Protein content of E15.5 mouse embryonic heart ventricles [1-248 of 497]

Ventricles were taken from mouse embryos at embryonic day 15.5, pooling wild-type embryos with embryos homozygous for the Actn2 M228T missense variant. Alpha-actinin 2 cross-links actin filaments at the sarcomere Z-disc of heart muscle. In people, variants in ACTN2 are a rare cause of hypertrophic cardiomyopathy, and in mice the homozygous M228T variant is lethal before birth.

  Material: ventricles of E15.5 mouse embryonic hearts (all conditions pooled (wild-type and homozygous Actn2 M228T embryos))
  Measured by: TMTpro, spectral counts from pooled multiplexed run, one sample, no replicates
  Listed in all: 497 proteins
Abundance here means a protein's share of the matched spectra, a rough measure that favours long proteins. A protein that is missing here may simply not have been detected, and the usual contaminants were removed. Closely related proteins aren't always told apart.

  Myh7 [Q91Z83]  5.6%
  Acta2 [P62737]  2.9%
  Gapdh [P16858]  2.3%
  Eno1 [P17182]  1.9%
  Ttn [A2ASS6]  1.5%
  Slc25a4 [P48962]  1.3%
  Hspa8 [P63017]  1.2%
  Atp5f1b [P56480]  1%
  Eef1a1 [P10126]  0.96%
  Atp5f1a [Q03265]  0.91%
  Pkm [P52480]  0.9%
  Hsp90ab1 [P11499]  0.82%
  Actg1 [P63260]  0.82%
  Myl2 [P51667]  0.81%
  Tubb5 [P99024]  0.78%
  Actn2 [Q9JI91]  0.75%
  Mybpc3 [O70468]  0.75%
  Ldha [P06151]  0.75%
  Slc25a3 [Q8VEM8]  0.73%
  Aldoa [P05064]  0.72%
  Myl3 [P09542]  0.69%
  Hspd1 [P63038]  0.69%
  Eef2 [P58252]  0.66%
  Tuba1b [P05213]  0.65%
  Atp2a2 [O55143]  0.63%
  Igf2r [Q07113]  0.6%
  Flnc [Q8VHX6]  0.6%
  Sptan1 [P16546]  0.59%
  Pgk1 [P09411]  0.59%
  Myh6 [Q02566]  0.57%
  Des [P31001]  0.56%
  Vim [P20152]  0.54%
  Aco2 [Q99KI0]  0.54%
  Mdh2 [P08249]  0.5%
  Idh2 [P54071]  0.49%
  Tnnc1 [P19123]  0.49%
  Tpm1 [P58771]  0.49%
  Gpi [P06745]  0.49%
  Myh10 [Q61879]  0.47%
  Vcp [Q01853]  0.47%
  Ldhb [P16125]  0.46%
  Vdac1 [Q60932]  0.46%
  H4c1 [P62806]  0.44%
  Pygm [Q9WUB3]  0.43%
  Tpi1 [P17751]  0.41%
  Serpinh1 [P19324]  0.41%
  Vcl [Q64727]  0.41%
  Hsp90b1 [P08113]  0.41%
  Hadha [Q8BMS1]  0.4%
  Hspa5 [P20029]  0.4%
  H2bc4 [Q6ZWY9]  0.4%
  Tf [Q921I1]  0.38%
  Anxa6 [P14824]  0.38%
  Pgam2 [O70250]  0.37%
  Ywhae [P62259]  0.37%
  Cs [Q9CZU6]  0.35%
  Ppia [P17742]  0.35%
  Slc25a5 [P51881]  0.35%
  Hbz [P06467]  0.35%
  Hnrnpu [Q8VEK3]  0.34%
  H2ax [P27661]  0.34%
  Hk1 [P17710]  0.34%
  Acadl [P51174]  0.34%
  Hspa9 [P38647]  0.34%
  Cltc [Q68FD5]  0.34%
  Hsp90aa1 [P07901]  0.32%
  Dpysl3 [Q62188]  0.32%
  Ncl [P09405]  0.31%
  Hnrnpa2b1 [O88569]  0.29%
  Myl4 [P09541]  0.28%
  Msn [P26041]  0.28%
  Cfl1 [P18760]  0.28%
  Tgm2 [P21981]  0.28%
  Atp1a1 [Q8VDN2]  0.28%
  Calr [P14211]  0.28%
  Uba1 [Q02053]  0.26%
  Ckm [P07310]  0.26%
  Hadhb [Q99JY0]  0.26%
  Sdha [Q8K2B3]  0.26%
  Prdx1 [P35700]  0.26%
  Tcp1 [P11983]  0.25%
  Cct2 [P80314]  0.25%
  Rpl3 [P27659]  0.25%
  Rps4x [P62702]  0.24%
  Pfn1 [P62962]  0.24%
  Ywhaz [P63101]  0.24%
  Fabp3 [P11404]  0.24%
  Got2 [P05202]  0.24%
  Sptbn1 [Q62261]  0.24%
  Rack1 [P68040]  0.22%
  Eif4a1 [P60843]  0.22%
  H1-3 [P43277]  0.22%
  Mdh1 [P14152]  0.22%
  Cct6a [P80317]  0.22%
  Pdia3 [P27773]  0.22%
  Hnrnpk [P61979]  0.22%
  Dync1h1 [Q9JHU4]  0.22%
  Fh [P97807]  0.22%
  Rps3 [P62908]  0.22%
  Cct5 [P80316]  0.22%
  Hnrnpm [Q9D0E1]  0.22%
  Hbb-bh1 [P04444]  0.22%
  Hspb1 [P14602]  0.21%
  Cct3 [P80318]  0.21%
  Pgm1 [Q9D0F9]  0.21%
  Cct4 [P80315]  0.21%
  Tnnt2 [P50752]  0.21%
  Ldb3 [Q9JKS4]  0.21%
  P4hb [P09103]  0.21%
  Nme2 [Q01768]  0.21%
  Uqcrc1 [Q9CZ13]  0.21%
  Mif [P34884]  0.19%
  Ckb [Q04447]  0.19%
  Ogdh [Q60597]  0.19%
  Dstn [Q9R0P5]  0.19%
  Ywhag [P61982]  0.19%
  Myh9 [Q8VDD5]  0.19%
  Pcbp1 [P60335]  0.18%
  Anxa2 [P07356]  0.18%
  Atp5mc1 [Q9CR84]  0.18%
  Arf1 [P84078]  0.18%
  Ak1 [Q9R0Y5]  0.18%
  Idh3a [Q9D6R2]  0.18%
  Hbb-y [P02104]  0.18%
  Pdha1 [P35486]  0.18%
  Atp5pb [Q9CQQ7]  0.18%
  Rpl4 [Q9D8E6]  0.18%
  Gdi2 [Q61598]  0.18%
  Anxa5 [P48036]  0.18%
  Canx [P35564]  0.18%
  H3c1 [P68433]  0.18%
  Sorbs2 [Q3UTJ2]  0.18%
  Ppp2r1a [Q76MZ3]  0.18%
  Eef1g [Q9D8N0]  0.18%
  Rps27a [P62983]  0.18%
  Rpl6 [P47911]  0.16%
  Ywhab [Q9CQV8]  0.16%
  Rab1a [P62821]  0.16%
  Atp5f1c [Q91VR2]  0.16%
  Rps19 [Q9CZX8]  0.16%
  Rps3a [P97351]  0.16%
  Dsp [E9Q557]  0.16%
  Nedd4 [P46935]  0.16%
  Rpl7 [P14148]  0.16%
  Uqcrc2 [Q9DB77]  0.16%
  Lmnb1 [P14733]  0.16%
  Pygb [Q8CI94]  0.16%
  Vdac2 [Q60930]  0.15%
  Rpl15 [Q9CZM2]  0.15%
  Csrp3 [P50462]  0.15%
  Acadm [P45952]  0.15%
  Hnrnph1 [O35737]  0.15%
  Pgam1 [Q9DBJ1]  0.15%
  Eif5a [P63242]  0.15%
  Ddx5 [Q61656]  0.15%
  Calu [O35887]  0.15%
  Ndufv1 [Q91YT0]  0.15%
  Phb2 [O35129]  0.15%
  Acaa2 [Q8BWT1]  0.15%
  Cct8 [P42932]  0.15%
  Rpl10a [P53026]  0.15%
  Rpl5 [P47962]  0.15%
  Prdx2 [Q61171]  0.15%
  Stip1 [Q60864]  0.15%
  Gsn [P13020]  0.15%
  Acat1 [Q8QZT1]  0.15%
  Gm6793 [B2RXM2]  0.15%
  Oxct1 [Q9D0K2]  0.15%
  Pdhb [Q9D051]  0.15%
  Uqcrfs1 [Q9CR68]  0.15%
  Got1 [P05201]  0.13%
  Rplp1 [P47955]  0.13%
  Atp1b1 [P14094]  0.13%
  Nono [Q99K48]  0.13%
  Lgals1 [P16045]  0.13%
  Gyg1 [Q9R062]  0.13%
  Ran [P62827]  0.13%
  Psmc4 [P54775]  0.13%
  Ipo5 [Q8BKC5]  0.13%
  Pfkm [P47857]  0.13%
  Kpnb1 [P70168]  0.13%
  Hspg2 [Q05793]  0.13%
  Npm1 [Q61937]  0.13%
  Myom1 [Q62234]  0.13%
  Lta4h [P24527]  0.13%
  Hspa4 [Q61316]  0.13%
  Ndufa9 [Q9DC69]  0.13%
  Ahnak [E9Q616]  0.13%
  Cox5a [P12787]  0.13%
  Tagln2 [Q9WVA4]  0.12%
  Tnni1 [Q9WUZ5]  0.12%
  Tln1 [P26039]  0.12%
  Hadh [Q61425]  0.12%
  Cryab [P23927]  0.12%
  Rpl13a [P19253]  0.12%
  Eno3 [P21550]  0.12%
  Pebp1 [P70296]  0.12%
  Rplp0 [P14869]  0.12%
  Pdia6 [Q922R8]  0.12%
  Ppib [P24369]  0.12%
  Hmgb1 [P63158]  0.12%
  Atp5pd [Q9DCX2]  0.12%
  Actn1 [Q7TPR4]  0.12%
  Dpysl2 [O08553]  0.12%
  Rps18 [P62270]  0.12%
  Sod1 [P08228]  0.12%
  Hnrnpl [Q8R081]  0.12%
  Psmd2 [Q8VDM4]  0.12%
  Ndufs2 [Q91WD5]  0.12%
  Cyc1 [Q9D0M3]  0.12%
  Atp5po [Q9DB20]  0.12%
  Gnai2 [P08752]  0.12%
  Rps15a [P62245]  0.12%
  Phb1 [P67778]  0.12%
  Tufm [Q8BFR5]  0.12%
  Tubb4b [P68372]  0.1%
  Rpsa [P14206]  0.1%
  Ndufs1 [Q91VD9]  0.1%
  Hprt1 [P00493]  0.1%
  Pabpc1 [P29341]  0.1%
  Eef1d [P57776]  0.1%
  Rps24 [P62849]  0.1%
  Rpl24 [Q8BP67]  0.1%
  Rpl14 [Q9CR57]  0.1%
  Cycs [P62897]  0.1%
  Rpl12 [P35979]  0.1%
  Rps23 [P62267]  0.1%
  Anp32a [O35381]  0.1%
  Cct7 [P80313]  0.1%
  Lamc1 [P02468]  0.1%
  Septin7 [O55131]  0.1%
  C1qbp [O35658]  0.1%
  Fabp4 [P04117]  0.1%
  Cox4i1 [P19783]  0.1%
  Rps2 [P25444]  0.1%
  Rpl13 [P47963]  0.1%
  Hspe1 [Q64433]  0.1%
  Srl [Q7TQ48]  0.1%
  Hnrnpab [Q99020]  0.1%
  Ndufb10 [Q9DCS9]  0.1%
  Itgb1 [P09055]  0.1%
  Fn1 [P11276]  0.1%
  Clic4 [Q9QYB1]  0.1%
  Cox7a2 [P48771]  0.088%
  H1-5 [P43276]  0.088%
  Xirp1 [O70373]  0.088%
  Txn [P10639]  0.088%
  Cap1 [P40124]  0.088%

Sarcomeric proteins lead the list, with beta-myosin heavy chain (Myh7) well above the alpha isoform (Myh6), as expected in fetal ventricle. Glycolytic enzymes such as Gapdh, enolase, pyruvate kinase and lactate dehydrogenase A sit near the top alongside mitochondrial ATP synthase and carrier proteins, in line with a heart still shifting from glycolysis toward oxidative metabolism. Smooth-muscle actin may be overcounted because actin isoforms share most of their peptides. Values are each protein's share of spectral counts in one pooled sample, not absolute amounts.